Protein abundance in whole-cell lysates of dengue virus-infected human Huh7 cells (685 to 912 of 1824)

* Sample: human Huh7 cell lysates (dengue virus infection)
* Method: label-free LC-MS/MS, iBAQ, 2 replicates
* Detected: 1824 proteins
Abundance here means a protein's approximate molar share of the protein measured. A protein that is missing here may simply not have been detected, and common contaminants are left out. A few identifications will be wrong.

685. API5 [Q9BZZ5] | 0.017%
686. GNAS [P63092] | 0.017%
687. ABHD12 [Q8N2K0] | 0.017%
688. EPRS1 [P07814] | 0.017%
689. SPCS3 [P61009] | 0.017%
690. JUP [P14923] | 0.017%
691. PRMT1 [Q99873] | 0.017%
692. RBM4/RBM4B [Q9BWF3] | 0.017%
693. MCM6 [Q14566] | 0.017%
694. TICAM2/TMED7 [Q86XR7] | 0.017%
695. RPA3 [P35244] | 0.017%
696. PSMD2 [Q13200] | 0.017%
697. KTN1 [Q86UP2] | 0.017%
698. CENPV [Q7Z7K6] | 0.017%
699. NUDC [Q9Y266] | 0.017%
700. HINT1 [P49773] | 0.016%
701. CTTN [Q14247] | 0.016%
702. ARL1 [P40616] | 0.016%
703. CPNE1 [Q99829] | 0.016%
704. NOP58 [Q9Y2X3] | 0.016%
705. SRM [P19623] | 0.016%
706. PHPT1 [Q9NRX4] | 0.016%
707. P4HA2 [O15460] | 0.016%
708. RDX [P35241] | 0.016%
709. PGLS [O95336] | 0.016%
710. DYNC1I2 [Q13409] | 0.016%
711. SDF4 [Q9BRK5] | 0.016%
712. TST [Q16762] | 0.016%
713. PSMC3 [P17980] | 0.016%
714. GGCX [P38435] | 0.016%
715. ALDH3A2 [P51648] | 0.016%
716. BUB3 [O43684] | 0.016%
717. CSTB [P04080] | 0.016%
718. ARCN1 [P48444] | 0.016%
719. NPM3 [O75607] | 0.016%
720. CNN2 [Q99439] | 0.015%
721. CAPZA2 [P47755] | 0.015%
722. CD3D [P04234] | 0.015%
723. MCM4 [P33991] | 0.015%
724. MPDU1 [O75352] | 0.015%
725. MAVS [Q7Z434] | 0.015%
726. TFG [Q92734] | 0.015%
727. DNAJA1 [P31689] | 0.015%
728. SCAMP3 [O14828] | 0.015%
729. SUPT16H [Q9Y5B9] | 0.015%
730. PSAT1 [Q9Y617] | 0.015%
731. AIMP2 [Q13155] | 0.015%
732. DDB1 [Q16531] | 0.015%
733. IMMT [Q16891] | 0.015%
734. PHF5A [Q7RTV0] | 0.015%
735. SMS [P52788] | 0.015%
736. CDH2 [P19022] | 0.015%
737. LBR [Q14739] | 0.015%
738. CCDC47 [Q96A33] | 0.015%
739. UBE2N [P61088] | 0.014%
740. CAND1 [Q86VP6] | 0.014%
741. PLIN2 [Q99541] | 0.014%
742. ZNF205 [O95201] | 0.014%
743. LSS [P48449] | 0.014%
744. PDGFRB/DLD [P09619] | 0.014%
745. HERPUD2 [Q9BSE4] | 0.014%
746. MICOS13 [Q5XKP0] | 0.014%
747. RNPS1 [Q15287] | 0.014%
748. CSNK2A1/CSNK2A3 [P68400] | 0.014%
749. NAP1L4 [Q99733] | 0.014%
750. SF3B6 [Q9Y3B4] | 0.014%
751. HDHD5 [Q9BXW7] | 0.014%
752. P3H1 [Q32P28] | 0.014%
753. ANP32B [Q92688] | 0.014%
754. CHRNA7 [P36544] | 0.014%
755. RAB18 [Q9NP72] | 0.014%
756. RPS6KA3 [P51812] | 0.014%
757. HMGA1 [P17096] | 0.014%
758. MOGS [Q13724] | 0.014%
759. EPCAM [P16422] | 0.014%
760. DNAJA2 [O60884] | 0.014%
761. PTMS [P20962] | 0.014%
762. PLD3 [Q8IV08] | 0.014%
763. QARS1 [P47897] | 0.014%
764. TECR [Q9NZ01] | 0.014%
765. U2SURP [O15042] | 0.014%
766. MAGOH/MAGOHB [P61326] | 0.014%
767. ME1 [P48163] | 0.013%
768. TNPO1 [Q92973] | 0.013%
769. CHCHD3 [Q9NX63] | 0.013%
770. HDLBP [Q00341] | 0.013%
771. DRG1 [Q9Y295] | 0.013%
772. ANXA6 [P08133] | 0.013%
773. TUBB3 [Q13509] | 0.013%
774. SSB [P05455] | 0.013%
775. FADS2 [O95864] | 0.013%
776. SF3B4 [Q15427] | 0.013%
777. PLIN3 [O60664] | 0.013%
778. SKIC8 [Q9GZS3] | 0.013%
779. CD53 [P19397] | 0.013%
780. ADD1 [P35611] | 0.013%
781. DDX39A [O00148] | 0.013%
782. DERL1 [Q9BUN8] | 0.013%
783. PRKAR2A [P13861] | 0.013%
784. COA6 [Q5JTJ3] | 0.013%
785. CNBP [P62633] | 0.013%
786. STX12 [Q86Y82] | 0.013%
787. SPP1 [P10451] | 0.013%
788. SF3A1 [Q15459] | 0.013%
789. EIF3H [O15372] | 0.013%
790. SRPRA [P08240] | 0.013%
791. H1-2 [P16403] | 0.013%
792. CTBP1 [Q13363] | 0.013%
793. PHGDH [O43175] | 0.013%
794. AIP [O00170] | 0.013%
795. SDF2L1 [Q9HCN8] | 0.013%
796. GRSF1 [Q12849] | 0.013%
797. RAB21 [Q9UL25] | 0.013%
798. TM9SF3 [Q9HD45] | 0.012%
799. CYP51A1 [Q16850] | 0.012%
800. UBE2L3 [P68036] | 0.012%
801. PSMC2 [P35998] | 0.012%
802. RUVBL2 [Q9Y230] | 0.012%
803. BCAS2 [O75934] | 0.012%
804. PAFAH1B2 [P68402] | 0.012%
805. PSMC6 [P62333] | 0.012%
806. BCAP31 [P51572] | 0.012%
807. VARS1 [P26640] | 0.012%
808. STRAP [Q9Y3F4] | 0.012%
809. CPSF7 [Q8N684] | 0.012%
810. A1CF [Q9NQ94] | 0.012%
811. COPB2 [P35606] | 0.012%
812. MESD [Q14696] | 0.012%
813. PSMA5 [P28066] | 0.012%
814. DNASE2 [O00115] | 0.012%
815. SF3B2 [Q13435] | 0.012%
816. JPT1 [Q9UK76] | 0.012%
817. HSD17B12 [Q53GQ0] | 0.012%
818. CD276 [Q5ZPR3] | 0.012%
819. NUP62 [P37198] | 0.012%
820. JPT2 [Q9H910] | 0.012%
821. TOP1 [P11387] | 0.012%
822. ZNF326 [Q5BKZ1] | 0.012%
823. TM9SF4 [Q92544] | 0.012%
824. EIF4B [P23588] | 0.012%
825. ACBD3 [Q9H3P7] | 0.012%
826. CEACAM1 [P13688] | 0.012%
827. HNRNPH2 [P55795] | 0.012%
828. RSL1D1 [O76021] | 0.012%
829. ITGAV [P06756] | 0.012%
830. PSMD4 [P55036] | 0.012%
831. ACTL6A [O96019] | 0.012%
832. PRKCH [P24723] | 0.012%
833. ACOX1 [Q15067] | 0.012%
834. M6PR [P20645] | 0.012%
835. TOP2A [P11388] | 0.012%
836. EGFR [P00533] | 0.012%
837. CLNS1A [P54105] | 0.012%
838. GSPT1/GSPT2 [P15170] | 0.012%
839. LAMP1 [P11279] | 0.011%
840. RALA/RALB [P11233] | 0.011%
841. TMEM33 [P57088] | 0.011%
842. NUP35 [Q8NFH5] | 0.011%
843. PLA2G12B [Q9BX93] | 0.011%
844. ACLY [P53396] | 0.011%
845. XRN2 [Q9H0D6] | 0.011%
846. PMPCB [O75439] | 0.011%
847. RALY [Q9UKM9] | 0.011%
848. TPD52L2 [O43399] | 0.011%
849. ADRM1 [Q16186] | 0.011%
850. FKBP4 [Q02790] | 0.011%
851. PSMD13 [Q9UNM6] | 0.011%
852. DEK [P35659] | 0.011%
853. CTSA [P10619] | 0.011%
854. PABPN1/BCL2L2 [Q86U42] | 0.011%
855. SF1 [Q15637] | 0.011%
856. CRYZ [Q08257] | 0.011%
857. RAB5A [P20339] | 0.011%
858. COPG1 [Q9Y678] | 0.011%
859. MIPEP [Q99797] | 0.011%
860. CISH [Q9NSE2] | 0.011%
861. RNH1 [P13489] | 0.011%
862. GARS1 [P41250] | 0.011%
863. IFI30 [P13284] | 0.011%
864. ALDH7A1 [P49419] | 0.011%
865. SNRPB2 [P08579] | 0.011%
866. APRT [P07741] | 0.011%
867. HSDL2 [Q6YN16] | 0.011%
868. SEPTIN11 [Q9NVA2] | 0.011%
869. DYNC1H1 [Q14204] | 0.011%
870. AGRN/PLOD2 [O00468] | 0.011%
871. EIF3E [P60228] | 0.011%
872. PRKACB [P22694] | 0.011%
873. EIF3A [Q14152] | 0.011%
874. MCM5 [P33992] | 0.011%
875. DDT/DDTL [P30046] | 0.011%
876. SEC11A [P67812] | 0.011%
877. SEPTIN7 [Q16181] | 0.011%
878. MYH10 [P35580] | 0.011%
879. GNA11/GNA14 [P29992] | 0.011%
880. PMPCA [Q10713] | 0.011%
881. RRP1/MARS1 [P56182] | 0.011%
882. MCM3 [P25205] | 0.01%
883. ARF5 [P84085] | 0.01%
884. SLC25A11 [Q02978] | 0.01%
885. CPSF6 [Q16630] | 0.01%
886. UMOD [P07911] | 0.01%
887. NEU1 [Q99519] | 0.01%
888. EIF3L [Q9Y262] | 0.01%
889. G3BP1 [Q13283] | 0.01%
890. CSNK1D/IDH2 [P48730] | 0.01%
891. GALNT2 [Q10471] | 0.01%
892. NOP56 [O00567] | 0.01%
893. CAPRIN1 [Q14444] | 0.01%
894. CPVL [Q9H3G5] | 0.01%
895. GOT1/ZNF8 [P17174] | 0.01%
896. CDH1 [P12830] | 0.01%
897. SYAP1 [Q96A49] | 0.01%
898. TLN1 [Q9Y490] | 0.01%
899. ANOS1 [P23352] | 0.0099%
900. PSMD11 [O00231] | 0.0099%
901. ERLIN1 [O75477] | 0.0099%
902. FAM151A [Q8WW52] | 0.0099%
903. TIMM23/TIMM23B [O14925] | 0.0098%
904. NUP93 [Q8N1F7] | 0.0098%
905. PFAS [O15067] | 0.0098%
906. PDLIM5 [Q96HC4] | 0.0098%
907. GLRX3 [O76003] | 0.0098%
908. CCDC106/ACAT2 [Q9BWC9] | 0.0097%
909. VCL [P18206] | 0.0097%
910. JAM3 [Q9BX67] | 0.0097%
911. PAIP1 [Q9H074] | 0.0097%
912. NR2C1 [P13056] | 0.0096%